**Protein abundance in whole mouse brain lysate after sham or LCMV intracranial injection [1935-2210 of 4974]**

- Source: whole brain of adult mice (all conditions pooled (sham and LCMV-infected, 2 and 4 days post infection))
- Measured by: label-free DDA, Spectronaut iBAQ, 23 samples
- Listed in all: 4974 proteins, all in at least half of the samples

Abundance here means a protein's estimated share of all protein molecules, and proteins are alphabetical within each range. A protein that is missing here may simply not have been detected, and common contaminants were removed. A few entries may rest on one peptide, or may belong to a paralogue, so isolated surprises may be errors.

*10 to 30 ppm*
{"gene_name": "Abcb7", "protein_name": "Iron-sulfur clusters transporter ABCB7, mitochondrial"}
{"gene_name": "Abhd11", "protein_name": "sn-1-specific diacylglycerol lipase ABHD11"}
{"gene_name": "Abhd3", "protein_name": "Phospholipase ABHD3"}
{"gene_name": "Abhd6", "protein_name": "Monoacylglycerol lipase ABHD6"}
{"gene_name": "Acan", "protein_name": "Aggrecan core protein"}
{"gene_name": "Acbd6", "protein_name": "Acyl-CoA-binding domain-containing protein 6"}
{"gene_name": "Acox1", "protein_name": "Peroxisomal acyl-coenzyme A oxidase 1"}
{"gene_name": "Acss1", "protein_name": "Acetyl-coenzyme A synthetase 2-like, mitochondrial"}
{"gene_name": "Adcy5", "protein_name": "Adenylate cyclase type 5"}
{"gene_name": "Agpat5", "protein_name": "1-acyl-sn-glycerol-3-phosphate acyltransferase epsilon"}
{"gene_name": "Aida", "protein_name": "Axin interactor, dorsalization-associated protein"}
{"gene_name": "Aimp2", "protein_name": "Aminoacyl tRNA synthase complex-interacting multifunctional protein 2"}
{"gene_name": "Aldh18a1", "protein_name": "Delta-1-pyrroline-5-carboxylate synthase"}
{"gene_name": "Anln", "protein_name": "Anillin"}
{"gene_name": "Aplp2", "protein_name": "Amyloid beta precursor like protein 2"}
{"gene_name": "Appl2", "protein_name": "DCC-interacting protein 13-beta"}
{"gene_name": "Arhgap35", "protein_name": "Rho GTPase-activating protein 35"}
{"gene_name": "Arl6", "protein_name": "ADP-ribosylation factor-like protein 6"}
{"gene_name": "Armc6", "protein_name": "Armadillo repeat-containing protein 6"}
{"gene_name": "Atat1", "protein_name": "Alpha-tubulin N-acetyltransferase 1"}
{"gene_name": "Atg5", "protein_name": "Autophagy protein 5"}
{"gene_name": "Atp6ap2", "protein_name": "Renin receptor"}
{"gene_name": "Bag5", "protein_name": "BAG family molecular chaperone regulator 5"}
{"gene_name": "Bcr", "protein_name": "Breakpoint cluster region protein"}
{"gene_name": "Braf", "protein_name": "Serine/threonine-protein kinase B-raf"}
{"gene_name": "Brox", "protein_name": "BRO1 domain-containing protein BROX"}
{"gene_name": "Ca1", "protein_name": "Carbonic anhydrase 1"}
{"gene_name": "Cacnb4", "protein_name": "Voltage-dependent L-type calcium channel subunit beta-4"}
{"gene_name": "Camkk1", "protein_name": "Calcium/calmodulin-dependent protein kinase kinase 1"}
{"gene_name": "Camkk2", "protein_name": "Calcium/calmodulin-dependent protein kinase kinase 2"}
{"gene_name": "Caprin1", "protein_name": "Caprin-1"}
{"gene_name": "Cars1", "protein_name": "Cysteine--tRNA ligase, cytoplasmic"}
{"gene_name": "Castor2", "protein_name": "Cytosolic arginine sensor for mTORC1 subunit 2"}
{"gene_name": "Cavin1", "protein_name": "Caveolae-associated protein 1"}
{"gene_name": "Cbln3", "protein_name": "Cerebellin-3"}
{"gene_name": "Ccar2", "protein_name": "Cell cycle and apoptosis regulator protein 2"}
{"gene_name": "Ccdc92", "protein_name": "Coiled-coil domain-containing protein 92"}
{"gene_name": "Cd38", "protein_name": "ADP-ribosyl cyclase/cyclic ADP-ribose hydrolase 1"}
{"gene_name": "Cdc42se2", "protein_name": "CDC42 small effector protein 2"}
{"gene_name": "Cdip1", "protein_name": "Cell death-inducing p53-target protein 1"}
{"gene_name": "Cfap418", "protein_name": "Cilia- and flagella-associated protein 418"}
{"gene_name": "Chmp1a", "protein_name": "Charged multivesicular body protein 1a"}
{"gene_name": "Chmp1b1", "protein_name": "Charged multivesicular body protein 1B1"}
{"gene_name": "Clint1", "protein_name": "Clathrin interactor 1"}
{"gene_name": "Clptm1", "protein_name": "Putative lipid scramblase CLPTM1"}
{"gene_name": "Cnksr2", "protein_name": "Connector enhancer of kinase suppressor of ras 2"}
{"gene_name": "Coa6", "protein_name": "Cytochrome c oxidase assembly factor 6 homolog"}
{"gene_name": "Comt", "protein_name": "Catechol O-methyltransferase"}
{"gene_name": "Coro6", "protein_name": "Coronin"}
{"gene_name": "Coro7", "protein_name": "Coronin-7"}
{"gene_name": "Cpt2", "protein_name": "Carnitine O-palmitoyltransferase 2, mitochondrial"}
{"gene_name": "Ctsl", "protein_name": "Procathepsin L"}
{"gene_name": "Cul1", "protein_name": "Cullin-1"}
{"gene_name": "Ddx19a", "protein_name": "ATP-dependent RNA helicase DDX19A"}
{"gene_name": "Ddx42", "protein_name": "ATP-dependent RNA helicase DDX42"}
{"gene_name": "Dip2b", "protein_name": "Disco-interacting protein 2 homolog B"}
{"gene_name": "Dnajb11", "protein_name": "DnaJ homolog subfamily B member 11"}
{"gene_name": "Dpm1", "protein_name": "Dolichol-phosphate mannosyltransferase subunit 1"}
{"gene_name": "Dtymk", "protein_name": "Thymidylate kinase"}
{"gene_name": "Dusp15", "protein_name": "Dual specificity protein phosphatase 15"}
{"gene_name": "Ech1", "protein_name": "Delta(3,5)-Delta(2,4)-dienoyl-CoA isomerase, mitochondrial"}
{"gene_name": "Edf1", "protein_name": "Endothelial differentiation-related factor 1"}
{"gene_name": "Eea1", "protein_name": "Early endosome antigen 1"}
{"gene_name": "Eef1e1", "protein_name": "Eukaryotic translation elongation factor 1 epsilon-1"}
{"gene_name": "Eif3d", "protein_name": "Eukaryotic translation initiation factor 3 subunit D"}
{"gene_name": "Eipr1", "protein_name": "EARP and GARP complex-interacting protein 1"}
{"gene_name": "Emc1", "protein_name": "ER membrane protein complex subunit 1"}
{"gene_name": "Emc2", "protein_name": "ER membrane protein complex subunit 2"}
{"gene_name": "Emc4", "protein_name": "ER membrane protein complex subunit 4"}
{"gene_name": "Enah", "protein_name": "Protein enabled homolog"}
{"gene_name": "Enpp4", "protein_name": "Bis(5'-adenosyl)-triphosphatase enpp4"}
{"gene_name": "Entpd2", "protein_name": "Ectonucleoside triphosphate diphosphohydrolase 2"}
{"gene_name": "Erc2", "protein_name": "ERC protein 2"}
{"gene_name": "Esyt1", "protein_name": "Extended synaptotagmin-1"}
{"gene_name": "Exoc1", "protein_name": "Exocyst complex component 1"}
{"gene_name": "Exoc3", "protein_name": "Exocyst complex component 3"}
{"gene_name": "Exoc8", "protein_name": "Exocyst complex component 8"}
{"gene_name": "Faah", "protein_name": "Fatty-acid amide hydrolase 1"}
{"gene_name": "Fam210a", "protein_name": "Protein FAM210A"}
{"gene_name": "Fbl", "protein_name": "rRNA 2'-O-methyltransferase fibrillarin"}
{"gene_name": "Fga", "protein_name": "Fibrinogen alpha chain"}
{"gene_name": "Fntb", "protein_name": "Protein farnesyltransferase subunit beta"}
{"gene_name": "Folh1", "protein_name": "Glutamate carboxypeptidase 2"}
{"gene_name": "Fxr1", "protein_name": "RNA-binding protein FXR1"}
{"gene_name": "Gabbr1", "protein_name": "Gamma-aminobutyric acid type B receptor subunit 1"}
{"gene_name": "Gabrg2", "protein_name": "Gamma-aminobutyric acid receptor subunit gamma-2"}
{"gene_name": "Galk1", "protein_name": "Galactokinase"}
{"gene_name": "Gcat", "protein_name": "2-amino-3-ketobutyrate coenzyme A ligase, mitochondrial"}
{"gene_name": "Gfer", "protein_name": "FAD-linked sulfhydryl oxidase ALR"}
{"gene_name": "Gfus", "protein_name": "GDP-L-fucose synthase"}
{"gene_name": "Ghitm", "protein_name": "Growth hormone-inducible transmembrane protein"}
{"gene_name": "Gjb6", "protein_name": "Gap junction beta-6 protein"}
{"gene_name": "Glg1", "protein_name": "Golgi apparatus protein 1"}
{"gene_name": "Glipr2", "protein_name": "Golgi-associated plant pathogenesis-related protein 1"}
{"gene_name": "Gm49601", "protein_name": "Septin"}
{"gene_name": "Gmppa", "protein_name": "Mannose-1-phosphate guanylyltransferase regulatory subunit alpha"}
{"gene_name": "Gnb4", "protein_name": "Guanine nucleotide-binding protein subunit beta-4"}
{"gene_name": "Golt1b", "protein_name": "Vesicle transport protein GOT1B"}
{"gene_name": "Grm3", "protein_name": "Metabotropic glutamate receptor 3"}
{"gene_name": "Gucy1a2", "protein_name": "Guanylate cyclase"}
{"gene_name": "Haghl", "protein_name": "Hydroxyacylglutathione hydrolase-like protein"}
{"gene_name": "Hap1", "protein_name": "Huntingtin-associated protein 1"}
{"gene_name": "Hdlbp", "protein_name": "Vigilin"}
{"gene_name": "Hnmt", "protein_name": "Histamine N-methyltransferase"}
{"gene_name": "Hnrnpul1", "protein_name": "Heterogeneous nuclear ribonucleoprotein U-like protein 1"}
{"gene_name": "Hook3", "protein_name": "Protein Hook homolog 3"}
{"gene_name": "Hspbp1", "protein_name": "Hsp70-binding protein 1"}
{"gene_name": "Iah1", "protein_name": "Isoamyl acetate-hydrolyzing esterase 1 homolog"}
{"gene_name": "Ift22", "protein_name": "Intraflagellar transport protein 22 homolog"}
{"gene_name": "Iglon5", "protein_name": "IgLON family member 5"}
{"gene_name": "Igsf21", "protein_name": "Immunoglobulin superfamily member 21"}
{"gene_name": "Ilk", "protein_name": "Scaffold protein ILK"}
{"gene_name": "Impdh2", "protein_name": "Inosine-5'-monophosphate dehydrogenase 2"}
{"gene_name": "Irgq", "protein_name": "Immunity-related GTPase family Q protein"}
{"gene_name": "Itfg1", "protein_name": "T-cell immunomodulatory protein"}
{"gene_name": "Itsn1", "protein_name": "Intersectin-1"}
{"gene_name": "Katnb1", "protein_name": "Katanin p80 WD40 repeat-containing subunit B1"}
{"gene_name": "Kcnc2", "protein_name": "Voltage-gated potassium channel KCNC2"}
{"gene_name": "Kcnip4", "protein_name": "Kv channel-interacting protein 4"}
{"gene_name": "Kctd16", "protein_name": "BTB/POZ domain-containing protein KCTD16"}
{"gene_name": "Kctd8", "protein_name": "BTB/POZ domain-containing protein KCTD8"}
{"gene_name": "Kpna4", "protein_name": "Importin subunit alpha-3"}
{"gene_name": "Kyat1", "protein_name": "Kynurenine--oxoglutarate transaminase 1"}
{"gene_name": "Lactb", "protein_name": "Serine beta-lactamase-like protein LACTB, mitochondrial"}
{"gene_name": "Lamb2", "protein_name": "Laminin subunit beta-2"}
{"gene_name": "Lamc1", "protein_name": "Laminin subunit gamma-1"}
{"gene_name": "Lcp1", "protein_name": "Plastin-2"}
{"gene_name": "Lgi2", "protein_name": "Leucine-rich repeat LGI family member 2"}
{"gene_name": "Lrrc8a", "protein_name": "Volume-regulated anion channel subunit LRRC8A"}
{"gene_name": "Lsm7", "protein_name": "U6 snRNA-associated Sm-like protein LSm7"}
{"gene_name": "Luc7l2", "protein_name": "Putative RNA-binding protein Luc7-like 2"}
{"gene_name": "Lyrm7", "protein_name": "Complex III assembly factor LYRM7"}
{"gene_name": "Lztfl1", "protein_name": "Leucine zipper transcription factor-like protein 1"}
{"gene_name": "Map1s", "protein_name": "Microtubule-associated protein 1S"}
{"gene_name": "Marchf5", "protein_name": "E3 ubiquitin-protein ligase MARCHF5"}
{"gene_name": "Mcee", "protein_name": "Methylmalonyl-CoA epimerase, mitochondrial"}
{"gene_name": "Mcrip1", "protein_name": "Mapk-regulated corepressor-interacting protein 1"}
{"gene_name": "Mettl7a1", "protein_name": "Methyltransferase-like 7A1"}
{"gene_name": "Mmab", "protein_name": "Corrinoid adenosyltransferase MMAB"}
{"gene_name": "Mmut", "protein_name": "Methylmalonyl-CoA mutase, mitochondrial"}
{"gene_name": "Mrpl12", "protein_name": "Large ribosomal subunit protein bL12m"}
{"gene_name": "Mrpl23", "protein_name": "Large ribosomal subunit protein uL23m"}
{"gene_name": "Mrps17", "protein_name": "Small ribosomal subunit protein uS17m"}
{"gene_name": "Msrb2", "protein_name": "Methionine-R-sulfoxide reductase B2, mitochondrial"}
{"gene_name": "Myg1", "protein_name": "MYG1 exonuclease"}
{"gene_name": "Nat14", "protein_name": "Probable N-acetyltransferase 14"}
{"gene_name": "Nbea", "protein_name": "Neurobeachin"}
{"gene_name": "Ncbp2", "protein_name": "Nuclear cap-binding protein subunit 2"}
{"gene_name": "Nck1", "protein_name": "SH2/SH3 adapter protein Nck1"}
{"gene_name": "Ndufaf4", "protein_name": "NADH dehydrogenase [ubiquinone] 1 alpha subcomplex assembly factor 4"}
{"gene_name": "Nectin1", "protein_name": "Nectin-1"}
{"gene_name": "Nedd4", "protein_name": "E3 ubiquitin-protein ligase NEDD4"}
{"gene_name": "Nedd4l", "protein_name": "HECT-type E3 ubiquitin transferase"}
{"gene_name": "Nf1", "protein_name": "Neurofibromin"}
{"gene_name": "Nomo1", "protein_name": "BOS complex subunit NOMO1"}
{"gene_name": "Nop56", "protein_name": "Nucleolar protein 56"}
{"gene_name": "Nop58", "protein_name": "Nucleolar protein 58"}
{"gene_name": "Nucb1", "protein_name": "Nucleobindin-1"}
{"gene_name": "Nudcd2", "protein_name": "NudC domain-containing protein 2"}
{"gene_name": "Nudt4", "protein_name": "Diphosphoinositol polyphosphate phosphohydrolase 2"}
{"gene_name": "Nudt5", "protein_name": "ADP-sugar pyrophosphatase"}
{"gene_name": "Ocrl", "protein_name": "Inositol polyphosphate 5-phosphatase OCRL"}
{"gene_name": "Opalin", "protein_name": "Opalin"}
{"gene_name": "Oplah", "protein_name": "5-oxoprolinase"}
{"gene_name": "Osbp", "protein_name": "Oxysterol-binding protein 1"}
{"gene_name": "Pakap", "protein_name": "PALM2-AKAP2 fusion protein"}
{"gene_name": "Pcbd2", "protein_name": "4a-hydroxytetrahydrobiopterin dehydratase"}
{"gene_name": "Pick1", "protein_name": "PRKCA-binding protein"}
{"gene_name": "Plaat3", "protein_name": "Phospholipase A and acyltransferase 3"}
{"gene_name": "Plcl1", "protein_name": "Inactive phospholipase C-like protein 1"}
{"gene_name": "Plekhf1", "protein_name": "Pleckstrin homology domain-containing family F member 1"}
{"gene_name": "Plin3", "protein_name": "Perilipin-3"}
{"gene_name": "Plxna4", "protein_name": "Plexin-A4"}
{"gene_name": "Pmpca", "protein_name": "Mitochondrial-processing peptidase subunit alpha"}
{"gene_name": "Ppfia2", "protein_name": "Liprin-alpha-2"}
{"gene_name": "Ppil1", "protein_name": "Peptidyl-prolyl cis-trans isomerase-like 1"}
{"gene_name": "Ppp1r12c", "protein_name": "Protein phosphatase 1 regulatory subunit 12C"}
{"gene_name": "Ppp1r17", "protein_name": "Protein phosphatase 1 regulatory subunit 17"}
{"gene_name": "Ppp2r5b", "protein_name": "Serine/threonine-protein phosphatase 2A 56 kDa regulatory subunit beta isoform"}
{"gene_name": "Preb", "protein_name": "Guanine nucleotide-exchange factor SEC12"}
{"gene_name": "Prkcd", "protein_name": "Protein kinase C delta type"}
{"gene_name": "Prkra", "protein_name": "Interferon-inducible double-stranded RNA-dependent protein kinase activator A"}
{"gene_name": "Prmt5", "protein_name": "Protein arginine N-methyltransferase 5"}
{"gene_name": "Prodh", "protein_name": "Proline dehydrogenase 1, mitochondrial"}
{"gene_name": "Prpf8", "protein_name": "Pre-mRNA-processing-splicing factor 8"}
{"gene_name": "Ptk2b", "protein_name": "Protein-tyrosine kinase 2-beta"}
{"gene_name": "Ptp4a1", "protein_name": "Protein tyrosine phosphatase type IVA 1"}
{"gene_name": "Pts", "protein_name": "6-pyruvoyl tetrahydrobiopterin synthase"}
{"gene_name": "Puf60", "protein_name": "Poly(U)-binding-splicing factor PUF60"}
{"gene_name": "Pygl", "protein_name": "Glycogen phosphorylase, liver form"}
{"gene_name": "Q91V76", "protein_name": "Ester hydrolase C11orf54 homolog"}
{"gene_name": "Rab33b", "protein_name": "Ras-related protein Rab-33B"}
{"gene_name": "Rabep1", "protein_name": "Rab GTPase-binding effector protein 1"}
{"gene_name": "Rae1", "protein_name": "mRNA export factor"}
{"gene_name": "Ralb", "protein_name": "Ras-related protein Ral-B"}
{"gene_name": "Rangap1", "protein_name": "Ran GTPase-activating protein 1"}
{"gene_name": "Rapgef2", "protein_name": "Cyclic nucleotide ras GEF"}
{"gene_name": "Rapgef4", "protein_name": "Rap guanine nucleotide exchange factor 4"}
{"gene_name": "Rbm12", "protein_name": "RNA-binding protein 12"}
{"gene_name": "Rbm39", "protein_name": "RNA-binding protein 39"}
{"gene_name": "Rcan1", "protein_name": "Calcipressin-1"}
{"gene_name": "Rdh14", "protein_name": "Retinol dehydrogenase 14"}
{"gene_name": "Rer1", "protein_name": "Protein RER1"}
{"gene_name": "Rfk", "protein_name": "Riboflavin kinase"}
{"gene_name": "Rgs20", "protein_name": "Regulator of G-protein signaling 20"}
{"gene_name": "Rims1", "protein_name": "Regulating synaptic membrane exocytosis protein 1"}
{"gene_name": "Rmdn1", "protein_name": "Regulator of microtubule dynamics protein 1"}
{"gene_name": "RO60", "protein_name": "RNA-binding protein Ro60"}
{"gene_name": "Rragc", "protein_name": "Ras-related GTP-binding protein C"}
{"gene_name": "Rundc3a", "protein_name": "RUN domain-containing protein 3A"}
{"gene_name": "Sar1b", "protein_name": "Small COPII coat GTPase SAR1B"}
{"gene_name": "Sbds", "protein_name": "Ribosome maturation protein SBDS"}
{"gene_name": "Scn4b", "protein_name": "Sodium channel regulatory subunit beta-4"}
{"gene_name": "Sec61g", "protein_name": "Protein transport protein Sec61 subunit gamma"}
{"gene_name": "Sema7a", "protein_name": "Semaphorin-7A"}
{"gene_name": "Serpine2", "protein_name": "Glia-derived nexin"}
{"gene_name": "Sez6l2", "protein_name": "Seizure 6-like protein 2"}
{"gene_name": "Sf3a1", "protein_name": "Splicing factor 3A subunit 1"}
{"gene_name": "Sf3b2", "protein_name": "Splicing factor 3B subunit 2"}
{"gene_name": "Shank2", "protein_name": "SH3 and multiple ankyrin repeat domains protein 2"}
{"gene_name": "Shfl", "protein_name": "Shiftless antiviral inhibitor of ribosomal frameshifting protein homolog"}
{"gene_name": "Shisa4", "protein_name": "Protein shisa-4"}
{"gene_name": "Shmt2", "protein_name": "Serine hydroxymethyltransferase, mitochondrial"}
{"gene_name": "Sirt5", "protein_name": "NAD-dependent protein deacylase sirtuin-5, mitochondrial"}
{"gene_name": "Skic8", "protein_name": "Superkiller complex protein 8"}
{"gene_name": "Slc27a1", "protein_name": "Long-chain fatty acid transport protein 1"}
{"gene_name": "Slc38a1", "protein_name": "Sodium-coupled neutral amino acid symporter 1"}
{"gene_name": "Slc6a5", "protein_name": "Sodium- and chloride-dependent glycine transporter 2"}
{"gene_name": "Slc7a14", "protein_name": "Solute carrier family 7 member 14"}
{"gene_name": "Slirp", "protein_name": "SRA stem-loop-interacting RNA-binding protein, mitochondrial"}
{"gene_name": "Slk", "protein_name": "STE20-like serine/threonine-protein kinase"}
{"gene_name": "Smap", "protein_name": "Small acidic protein"}
{"gene_name": "Smim18", "protein_name": "Small integral membrane protein 18"}
{"gene_name": "Sms", "protein_name": "Spermine synthase"}
{"gene_name": "Snrpb2", "protein_name": "U2 small nuclear ribonucleoprotein B''"}
{"gene_name": "Snx30", "protein_name": "Sorting nexin-30"}
{"gene_name": "Sort1", "protein_name": "Sortilin"}
{"gene_name": "Spart", "protein_name": "Spartin"}
{"gene_name": "Spcs1", "protein_name": "Microsomal signal peptidase 12 kDa subunit"}
{"gene_name": "Sptbn4", "protein_name": "Spectrin beta chain"}
{"gene_name": "Src", "protein_name": "Proto-oncogene tyrosine-protein kinase Src"}
{"gene_name": "Srp9", "protein_name": "Signal recognition particle 9 kDa protein"}
{"gene_name": "Srprb", "protein_name": "Signal recognition particle receptor subunit beta"}
{"gene_name": "Stim1", "protein_name": "Stromal interaction molecule 1"}
{"gene_name": "Stk32c", "protein_name": "Serine/threonine-protein kinase 32C"}
{"gene_name": "Stmn3", "protein_name": "Stathmin-3"}
{"gene_name": "Strn4", "protein_name": "Striatin-4"}
{"gene_name": "Stx16", "protein_name": "Syntaxin-16"}
{"gene_name": "Stx4", "protein_name": "Syntaxin-4"}
{"gene_name": "Sumo1", "protein_name": "Small ubiquitin-related modifier 1"}
{"gene_name": "Syt3", "protein_name": "Synaptotagmin-3"}
{"gene_name": "Taco1", "protein_name": "Translational activator of cytochrome c oxidase 1"}
{"gene_name": "Tfrc", "protein_name": "Transferrin receptor protein 1"}
{"gene_name": "Thnsl1", "protein_name": "Threonine synthase-like 1"}
{"gene_name": "Tial1", "protein_name": "Nucleolysin TIAR"}
{"gene_name": "Tjp1", "protein_name": "Tight junction protein ZO-1"}
{"gene_name": "Tm9sf2", "protein_name": "Transmembrane 9 superfamily member 2"}
{"gene_name": "Tnpo1", "protein_name": "Transportin-1"}
{"gene_name": "Traf3", "protein_name": "TNF receptor-associated factor 3"}
{"gene_name": "Tsc2", "protein_name": "Tuberin"}
{"gene_name": "Ttc9b", "protein_name": "Tetratricopeptide repeat protein 9B"}
{"gene_name": "Ttc9c", "protein_name": "Tetratricopeptide repeat protein 9C"}
{"gene_name": "Ttll12", "protein_name": "Tubulin--tyrosine ligase-like protein 12"}
{"gene_name": "Tubal3", "protein_name": "Tubulin alpha chain-like 3"}
{"gene_name": "Ube2d1", "protein_name": "Ubiquitin-conjugating enzyme E2 D1"}
{"gene_name": "Ubl3", "protein_name": "Ubiquitin-like protein 3"}
{"gene_name": "Ublcp1", "protein_name": "Ubiquitin-like domain-containing CTD phosphatase 1"}
{"gene_name": "Uqcc1", "protein_name": "Ubiquinol-cytochrome c reductase complex assembly factor 1"}
{"gene_name": "Usp46", "protein_name": "Ubiquitin carboxyl-terminal hydrolase 46"}
{"gene_name": "Vamp7", "protein_name": "Vesicle-associated membrane protein 7"}
{"gene_name": "Vcpip1", "protein_name": "Ubiquitinyl hydrolase 1"}
{"gene_name": "Vps50", "protein_name": "Syndetin"}
{"gene_name": "Vps53", "protein_name": "Vacuolar protein sorting-associated protein 53 homolog"}
{"gene_name": "Wipf2", "protein_name": "WAS/WASL-interacting protein family member 2"}
{"gene_name": "Xpo7", "protein_name": "Exportin-7"}
{"gene_name": "Ybx1", "protein_name": "Y-box-binding protein 1"}